# PTGR2 – Prostaglandin reductase 2, Sus scrofa

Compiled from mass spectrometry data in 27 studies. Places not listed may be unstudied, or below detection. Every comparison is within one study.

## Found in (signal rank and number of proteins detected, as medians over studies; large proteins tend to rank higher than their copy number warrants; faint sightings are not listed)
  kidney — #230 of 3300 (1 study)
  pituitary gland — #420 of 6400 (1 study)
  liver — #440 of 3700 (2 studies, 420 to 460)
  longissimus dorsi muscle — #570 of 5100 (1 study)
  oocytes — #450 of 1700 (1 study)
  cerebral cortex — #840 of 4600 (1 study)
  heart left ventricle — #880 of 3500 (1 study)
  heart — #780 of 2400 (1 study)
  caudate nucleus — #1200 of 5100 (1 study)
  fermented sausage (Sus scrofa with Lactococcus lactis) — #770 of 1900 (1 study)
  pancreatic ductal organoids — #1600 of 8300 (1 study)
  pancreas — #1500 of 6500 (2 studies, 1100 to 2000)
  sperm — #850 of 1700 (1 study)
  endometrium — #1500 of 5100 (1 study)
  sperm — #830 of 1500 (2 studies, 760 to 910)
  heart — #800 of 1400 (1 study)
  skeletal muscle — #1200 of 3000 (1 study)
  stomach fundus — #1100 of 2400 (1 study)
  lung — #1700 of 4200 (2 studies, 1600 to 1700)
  jejunum — #1800 of 3500 (1 study)
  lung — #2300 of 4600 (1 study)
  lung lower lobe — #2000 of 3200 (1 study)
  anterior pituitary cells — #3000 of 6400 (1 study)
  granulosa cells — #2600 of 4300 (1 study)

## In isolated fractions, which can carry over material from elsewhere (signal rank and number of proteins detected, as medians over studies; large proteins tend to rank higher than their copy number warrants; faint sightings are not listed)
  kidney, cytosol — #71 of 1600 (1 study)
  liver, cytosol — #160 of 1300 (1 study)